## yajR, Inner membrane transport protein YajR in Escherichia coli

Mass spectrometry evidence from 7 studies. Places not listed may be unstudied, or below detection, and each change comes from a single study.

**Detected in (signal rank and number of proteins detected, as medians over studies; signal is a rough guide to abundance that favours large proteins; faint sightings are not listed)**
  cultured cells  rank 1500 of 2400 (6 studies, 1200 to 1700)

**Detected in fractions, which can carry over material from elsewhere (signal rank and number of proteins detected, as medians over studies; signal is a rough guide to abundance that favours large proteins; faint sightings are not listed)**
  cultured cells, membrane vesicles, gradient fraction 4  rank 480 of 2000 (1 study)
  cultured cells, membrane vesicles, gradient fraction 3  rank 470 of 1600 (1 study)
  cultured cells, membrane vesicles, gradient fraction 5  rank 560 of 2000 (1 study)

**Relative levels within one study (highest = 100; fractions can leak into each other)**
  fractions of cultured cells: membrane vesicles, gradient fraction 4 100, membrane vesicles, gradient fraction 3 85, membrane vesicles, gradient fraction 5 77, membrane vesicles, gradient fraction 2 61, down to membrane vesicles 23

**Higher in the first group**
  aerobic vs anaerobic growth, wild type [Escherichia coli K-12 MG1655 cells grown in MOPS glucose minimal medium]: 5.8× (n=3)
  nitroxoline-resistant mutant M1 vs wild type [Escherichia coli ATCC 25922 grown to early stationary phase in Mueller-Hinton broth]: 2.1× (n=4)